Rattus norvegicus WD repeat-containing protein 89 (Wdr89)

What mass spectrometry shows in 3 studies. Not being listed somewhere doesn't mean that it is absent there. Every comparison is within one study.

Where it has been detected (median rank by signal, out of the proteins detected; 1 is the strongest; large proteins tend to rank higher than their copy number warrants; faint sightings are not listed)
- heart primordium	#2300 of 7200 (1 study)
- primitive heart tube	#2800 of 7100 (1 study)
- bone marrow mesenchymal stromal cells	#4700 of 7300 (1 study)
- INS-1E cells	#6600 of 10000 (1 study)

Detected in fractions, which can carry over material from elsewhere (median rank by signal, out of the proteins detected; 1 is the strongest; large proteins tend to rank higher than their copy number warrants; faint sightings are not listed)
- INS-1E cells, nucleus	#2000 of 9300 (1 study)

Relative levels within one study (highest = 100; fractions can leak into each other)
- fractions of INS-1E cells: nucleus 100, whole 8, membranes 6, cytoplasm 5

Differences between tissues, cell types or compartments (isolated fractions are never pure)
- nucleus vs total lysate — Rattus norvegicus INS-1E cells — 12-fold higher (n=3)